**Free methionine-(R)-sulfoxide reductase (msrC) in Pseudomonas putida**

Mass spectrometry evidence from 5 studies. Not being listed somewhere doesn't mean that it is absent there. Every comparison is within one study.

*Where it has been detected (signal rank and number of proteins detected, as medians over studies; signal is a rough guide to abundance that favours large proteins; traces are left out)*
cultured cells; #1300 of 2600 (5 studies, 900 to 1600)

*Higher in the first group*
isoprenol vs no isoprenol [Pseudomonas putida KT2440 strain HGL0496 cultured in M9 glucose medium]: 1.5-fold (n=3)
isoprenol vs no isoprenol [Pseudomonas putida KT2440 strain HGL0500 cultured in M9 glucose medium]: 1.7-fold (n=3)

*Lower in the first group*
50 uM PQQ vs DMSO, start-phase culture [Pseudomonas putida KT2440 cells]: 2.1-fold (n=4)